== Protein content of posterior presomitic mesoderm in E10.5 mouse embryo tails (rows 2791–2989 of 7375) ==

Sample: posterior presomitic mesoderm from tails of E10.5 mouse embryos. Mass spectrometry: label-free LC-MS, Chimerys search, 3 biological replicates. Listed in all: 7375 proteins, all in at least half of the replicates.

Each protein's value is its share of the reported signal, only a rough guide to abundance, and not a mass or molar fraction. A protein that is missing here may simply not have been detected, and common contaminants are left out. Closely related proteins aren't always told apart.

rank	symbol	accession	protein	share (ppm)
2791	Mrpl45	Q9D0Q7	Large ribosomal subunit protein mL45	28
2792	Tmx2	Q9D710	Thioredoxin-related transmembrane protein 2	28
2793	Atr	E9QPK4	Serine/threonine-protein kinase ATR	28
2794	Phactr4	Q501J7	Phosphatase and actin regulator 4	28
2795	Ddx52	Q8K301	Probable ATP-dependent RNA helicase DDX52	28
2796	Qser1	A0A338P6K9	Glutamine and serine-rich protein 1	28
2797	Racgap1	Q9WVM1	Rac GTPase-activating protein 1	28
2798	Hacd3	Q8K2C9	Very-long-chain (3R)-3-hydroxyacyl-CoA dehydratase 3	28
2799	Pno1	Q9CPS7	RNA-binding protein PNO1	28
2800	Fbxw11	Q8CHD5	MKIAA0696 protein	28
2801	Golm1	Q3UZG0	Putative uncharacterized protein	28
2802	Fignl1	Q8BPY9	Fidgetin-like protein 1	28
2803	Gspt2	Q149F3	Eukaryotic peptide chain release factor GTP-binding subunit ERF3B	28
2804	Cog4	G3UWH9	Conserved oligomeric Golgi complex subunit 4	28
2805	Zfp622	Q3U343	Cytoplasmic 60S subunit biogenesis factor ZNF622	28
2806	Chmp5	Q9D7S9	Charged multivesicular body protein 5	28
2807	Cox7a2	P48771	Cytochrome c oxidase subunit 7A2, mitochondrial	28
2808	Itch	Q571M5	MKIAA4011 protein	28
2809	Pip4p2	Q9CZX7	Type 2 phosphatidylinositol 4,5-bisphosphate 4-phosphatase	28
2810	Srgap2	Q91Z67	SLIT-ROBO Rho GTPase-activating protein 2	28
2811	Ccdc9	D3YW42	Coiled-coil domain-containing protein 9	28
2812	Pak4	Q8BTW9	Serine/threonine-protein kinase PAK 4	28
2813	Mix23	Q8R3Q6	Protein MIX23	28
2814	Ahdc1	Q6PAL7	Transcription factor Gibbin	28
2815	Aldh6a1	Q9EQ20	Methylmalonate-semialdehyde/malonate-semialdehyde dehydrogenase [acylating], mitochondrial	28
2816	Aldh5a1	Q8BWF0	Succinate-semialdehyde dehydrogenase, mitochondrial	27
2817	Nelfcd	Q3TW27	Negative elongation factor D	27
2818	Spc24	Q14BA9	SPC24, NDC80 kinetochore complex component, homolog (S. cerevisiae)	27
2819	Ppa2	Q91VM9	Inorganic pyrophosphatase 2, mitochondrial	27
2820	Rab3gap2	E9QKE4	Rab3 GTPase-activating protein non-catalytic subunit	27
2821	Esyt1	Q3U7R1	Extended synaptotagmin-1	27
2822	Ankrd28	Q505D1	Serine/threonine-protein phosphatase 6 regulatory ankyrin repeat subunit A	27
2823	Ehd2	Q8BH64	EH domain-containing protein 2	27
2824	Riok1	Q922Q2	Serine/threonine-protein kinase RIO1	27
2825	Akr1e2	Q9DCT1	1,5-anhydro-D-fructose reductase	27
2826	Rwdd1	Q9CQK7	RWD domain-containing protein 1	27
2827	Znf512	Q69Z99	Zinc finger protein 512	27
2828	Arf6	P62331	ADP-ribosylation factor 6	27
2829	Wdr11	G5E8J3	Bromodomain and WD repeat domain containing 2, isoform CRA_a	27
2830	Tubb4a	Q9D6F9	Tubulin beta-4A chain	27
2831	Imp3	Q921Y2	U3 small nucleolar ribonucleoprotein protein IMP3	27
2832	Lpcat1	Q3TFD2	Lysophosphatidylcholine acyltransferase 1	27
2833	Homer3	Q99JP6	Homer protein homolog 3	27
2834	Lcmt1	A0A0U1RNF2	Leucine carboxyl methyltransferase 1	27
2835	Pus1	Q9WU56	Pseudouridylate synthase 1 homolog	27
2836	Plpbp	Q9Z2Y8	Pyridoxal phosphate homeostasis protein	27
2837	Snrnp27	Q8K194	U4/U6.U5 small nuclear ribonucleoprotein 27 kDa protein	27
2838	Cwf19l1	Q8CI33	CWF19-like protein 1	27
2839	Eci2	Q9WUR2	Enoyl-CoA delta isomerase 2	27
2840	Riok2	Q9CQS5	Serine/threonine-protein kinase RIO2	27
2841	Golga4	Q91VW5	Golgin subfamily A member 4	27
2842	Actr1b	Q8R5C5	Beta-centractin	27
2843	Crtap	Q9CYD3	Cartilage-associated protein	27
2844	Fam114a2	Q8VE88	Protein FAM114A2	27
2845	Atf7ip	Q7TT18	Activating transcription factor 7-interacting protein 1	27
2846	Riox2	Q8CD15	Ribosomal oxygenase 2	27
2847	Scrn2	Q8VCA8	Secernin-2	27
2848	Nudt3	Q9JI46	Diphosphoinositol polyphosphate phosphohydrolase 1	27
2849	Ndufa12	A0A0R4J275	NADH dehydrogenase [ubiquinone] 1 alpha subcomplex subunit 12	27
2850	Cspg4	Q8VHY0	Chondroitin sulfate proteoglycan 4	27
2851	Nacc1	Q7TSZ8	Nucleus accumbens-associated protein 1	27
2852	Exosc4	Q921I9	Exosome complex component RRP41	27
2853	Rasa1	E9PYG6	RAS p21 protein activator 1	27
2854	Nsmce2	Q91VT1	E3 SUMO-protein ligase NSE2	27
2855	Atp2c1	Q3UZR5	Calcium-transporting ATPase	27
2856	Ppp2r5e	Q61151	Serine/threonine-protein phosphatase 2A 56 kDa regulatory subunit epsilon isoform	27
2857	Epb41l5	Q8BGS1	Band 4.1-like protein 5	27
2858	Mark2	E9QMP6	Non-specific serine/threonine protein kinase	27
2859	Wasl	Q7TPN5	Wiskott-Aldrich syndrome-like (Human)	27
2860	Ssr4	Q9D8L3	Putative uncharacterized protein	27
2861	Mcts1	Q9DB27	Malignant T-cell-amplified sequence 1	27
2862	Map3k7	Q923A8	Map3k7 protein	27
2863	Morc3	F7BJB9	MORC family CW-type zinc finger protein 3	27
2864	Mrps34	Q9JIK9	Small ribosomal subunit protein mS34	27
2865	Pde12	Q3TIU4	2',5'-phosphodiesterase 12	27
2866	Saraf	A0A0R4J0D1	Store-operated calcium entry-associated regulatory factor	26
2867	Crot	Q9DC50	Peroxisomal carnitine O-octanoyltransferase	26
2868	N4bp2	F8VQG7	NEDD4-binding protein 2	26
2869	H2ac21	Q64522	Histone H2A type 2-B	26
2870	Myo9b	E9PZW8	Unconventional myosin-IXb	26
2871	Eml2	Q7TNG5	Echinoderm microtubule-associated protein-like 2	26
2872	Hspb1	Q545F4	Hspb1 protein	26
2873	QNG1	G3X8U3	Queuosine 5'-phosphate N-glycosylase/hydrolase	26
2874	Tcaf1	Q8BNE1	TRPM8 channel-associated factor 1	26
2875	Hibch	Q8QZS1	3-hydroxyisobutyryl-CoA hydrolase, mitochondrial	26
2876	Carnmt1	Q80UY1	Carnosine N-methyltransferase	26
2877	Atad2b	E9Q166	ATPase family, AAA domain-containing 2B	26
2878	Tmed1	Q3V009	Transmembrane emp24 domain-containing protein 1	26
2879	Nipsnap2	O55126	Protein NipSnap homolog 2	26
2880	Wdr37	Q3UK24	Putative uncharacterized protein	26
2881	Mrps35	A0A0R4J0L6	28S ribosomal protein S35, mitochondrial	26
2882	Bptf	E9Q6A7	Bromodomain PHD finger transcription factor	26
2883	Brd7	O88665	Bromodomain-containing protein 7	26
2884	Galnt2	Q3UM52	Polypeptide N-acetylgalactosaminyltransferase	26
2885	Prdx5	P99029	Peroxiredoxin-5, mitochondrial	26
2886	Mrps23	Q8VE22	Small ribosomal subunit protein mS23	26
2887	Foxc1	Q61572	Forkhead box protein C1	26
2888	Ndufb3	Q9CQZ6	NADH dehydrogenase [ubiquinone] 1 beta subcomplex subunit 3	26
2889	Hemgn	Q9ERZ0	Hemogen	26
2890	Dip2b	Q3UH60	Disco-interacting protein 2 homolog B	26
2891	Fyttd1	Q91Z49	UAP56-interacting factor	26
2892	Gatd3	Q9D172	Glutamine amidotransferase-like class 1 domain-containing protein 3, mitochondrial	26
2893	Cops7b	Q8BV13	COP9 signalosome complex subunit 7b	26
2894	Nop9	Q3U480	Putative uncharacterized protein	26
2895	Galnt7	Q80VA0	N-acetylgalactosaminyltransferase 7	26
2896	LRWD1	Q8BUI3	Leucine-rich repeat and WD repeat-containing protein 1	26
2897	Polr2g	P62488	DNA-directed RNA polymerase II subunit RPB7	26
2898	Fzd7	Q810L8	Fzd7 protein	26
2899	Hook3	Q8BUK6	Protein Hook homolog 3	26
2900	Epha1	Q60750	Ephrin type-A receptor 1	26
2901	Polr3b	P59470	DNA-directed RNA polymerase III subunit RPC2	26
2902	Vps28	Q9D1C8	Vacuolar protein sorting-associated protein 28 homolog	26
2903	Nav1	Q8CH77	Neuron navigator 1	26
2904	Mrpl28	Q9D1B9	Large ribosomal subunit protein bL28m	26
2905	Zc2hc1a	Q8BJH1	Zinc finger C2HC domain-containing protein 1A	26
2906	Smg1	Q8BKX6	Serine/threonine-protein kinase SMG1	26
2907	Dpp9	Q8BVG4	Dipeptidyl peptidase 9	26
2908	Tti1	Q91V83	TELO2-interacting protein 1 homolog	26
2909	Gng2	P63213	Guanine nucleotide-binding protein G(I)/G(S)/G(O) subunit gamma-2	26
2910	Morf4l2	Q9R0Q4	Mortality factor 4-like protein 2	26
2911	Rbm45	Q8BHN5	RNA-binding protein 45	26
2912	Elmo2	Q8BHL5	Engulfment and cell motility protein 2	26
2913	Ndufs7	Q9DC70	NADH dehydrogenase [ubiquinone] iron-sulfur protein 7, mitochondrial	26
2914	Trmt5	Q9D0C4	tRNA (guanine(37)-N(1))-methyltransferase	26
2915	Acadm	P45952	Medium-chain specific acyl-CoA dehydrogenase, mitochondrial	26
2916	Ptpn1	Q3TZW9	Tyrosine-protein phosphatase non-receptor type	26
2917	Get4	Q9D1H7	Golgi to ER traffic protein 4 homolog	26
2918	Msra	Q9D6Y7	Mitochondrial peptide methionine sulfoxide reductase	26
2919	Rps19bp1	Q8C6B9	Active regulator of SIRT1	26
2920	Ppp6r1	B2RUA5	SAPS domain family, member 1	26
2921	Sall2	Q8BP69	Putative uncharacterized protein	26
2922	Acyp1	E9QJT5	Acylphosphatase	26
2923	Magt1	A2ADH1	Magnesium transporter protein 1	26
2924	Cgn	E9QMC1	Cingulin	25
2925	Clpb	Q3U3U6	Putative uncharacterized protein	25
2926	Magi1	Q6RHR9	Membrane-associated guanylate kinase, WW and PDZ domain-containing protein 1	25
2927	Vangl2	Q6ZPV8	MKIAA1215 protein	25
2928	Arfgef2	A2A5R2	Brefeldin A-inhibited guanine nucleotide-exchange protein 2	25
2929	Grn	Q3U9N4	Granulins	25
2930	Acadsb	Q7TMY2	Acyl-Coenzyme A dehydrogenase, short/branched chain	25
2931	Xpo6	Q924Z6	Exportin-6	25
2932	Serpina3k	P07759	Serine protease inhibitor A3K	25
2933	Pbx2	Q3TWM8	Putative uncharacterized protein	25
2934	Hpx	Q91X72	Hemopexin	25
2935	Mrpl1	Q99N96	Large ribosomal subunit protein uL1m	25
2936	Pakap	A2API8	A-kinase anchor protein 2	25
2937	Sccpdh	Q8R127	Saccharopine dehydrogenase-like oxidoreductase	25
2938	Abcb7	Q61102	Iron-sulfur clusters transporter ABCB7, mitochondrial	25
2939	Acsl4	Q9QUJ7	Long-chain-fatty-acid--CoA ligase 4	25
2940	Usp11	Q99K46	Ubiquitin carboxyl-terminal hydrolase 11	25
2941	Gbe1	F6ZHD8	1,4-alpha-glucan-branching enzyme	25
2942	Brcc3	P46737	Lys-63-specific deubiquitinase BRCC36	25
2943	Ppip5k2	Q6ZQB6	Inositol hexakisphosphate and diphosphoinositol-pentakisphosphate kinase 2	25
2944	Pip4k2b	Q80XI4	Phosphatidylinositol 5-phosphate 4-kinase type-2 beta	25
2945	Dcun1d5	Q9CXV9	DCN1-like protein 5	25
2946	Lrp2	A2ARV4	Low-density lipoprotein receptor-related protein 2	25
2947	Prcc	Q9EQC8	Papillary renal cell carcinoma (Translocation-associated)	25
2948	Rbm7	Q14A95	MCG9666, isoform CRA_d	25
2949	Prkaa1	Q5EG47	5'-AMP-activated protein kinase catalytic subunit alpha-1	25
2950	Trmt1	Q3TX08	tRNA (guanine(26)-N(2))-dimethyltransferase	25
2951	Iqcb1	Q8BP00	IQ calmodulin-binding motif-containing protein 1	25
2952	Smyd2	Q8R5A0	N-lysine methyltransferase SMYD2	25
2953	Marchf5	Q3KNM2	E3 ubiquitin-protein ligase MARCHF5	25
2954	Mrpl21	Q9D1N9	Large ribosomal subunit protein bL21m	25
2955	Ttf2	Q5NC05	Transcription termination factor 2	25
2956	Ltn1	Q6A009	E3 ubiquitin-protein ligase listerin	25
2957	Stk26	Q99JT2	Serine/threonine-protein kinase 26	25
2958	Ptgfrn	Q9WV91	Prostaglandin F2 receptor negative regulator	25
2959	Tex30	Q3TUU5	Testis-expressed protein 30	25
2960	Nbdy	A0A0N4SUI7	RIKEN cDNA 2210013O21 gene	25
2961	Dnaaf10	Q8BGF3	Dynein axonemal assembly factor 10	25
2962	Zyg11b	Q3UFS0	Protein zyg-11 homolog B	25
2963	Pde5a	Q8CG03	cGMP-specific 3',5'-cyclic phosphodiesterase	25
2964	Tsen34	Q8BMZ5	tRNA-splicing endonuclease subunit Sen34	25
2965	Pofut2	Q3V1L7	Putative uncharacterized protein	25
2966	Rptor	A2ACM0	Putative uncharacterized protein	25
2967	Tbrg4	Q91YM4	FAST kinase domain-containing protein 4	25
2968	Lsm12	Q9D0R8	Protein LSM12	25
2969	Pik3r4	B2RXR2	Phosphatidylinositol 3 kinase, regulatory subunit, polypeptide 4, p150	25
2970	Serpine2	Q07235	Glia-derived nexin	25
2971	Rrp1	P56183	Ribosomal RNA processing protein 1 homolog A	25
2972	Morc2a	Q69ZX6	ATPase MORC2A	25
2973	Pdhx	Q8BKZ9	Pyruvate dehydrogenase protein X component, mitochondrial	24
2974	Melk	Q61846	Maternal embryonic leucine zipper kinase	24
2975	Timm8b	P62077	Mitochondrial import inner membrane translocase subunit Tim8 B	24
2976	Rrp8	E9PVA2	Ribosomal RNA-processing protein 8	24
2977	Dynlrb1	A2AVR9	Dynein light chain roadblock	24
2978	Rfx3	P48381	Transcription factor RFX3	24
2979	N4bp1	Q6A037	NEDD4-binding protein 1	24
2980	Pdxp	P60487	Chronophin	24
2981	Usp8	A2AI52	Ubiquitin carboxyl-terminal hydrolase 8	24
2982	Nudt9	Q8BVU5	ADP-ribose pyrophosphatase, mitochondrial	24
2983	Septin6	Q9R1T4	Septin-6	24
2984	Strip1	Q3UGC1	Putative uncharacterized protein	24
2985	Ube2s	A0A0U1RQ37	MCG20927, isoform CRA_b	24
2986	Naxd	K3W4M4	ATP-dependent (S)-NAD(P)H-hydrate dehydratase	24
2987	Znhit6	Q3UFB2	Box C/D snoRNA protein 1	24
2988	Mtarc2	Q922Q1	Mitochondrial amidoxime reducing component 2	24
2989	Scyl2	Q8CFE4	SCY1-like protein 2	24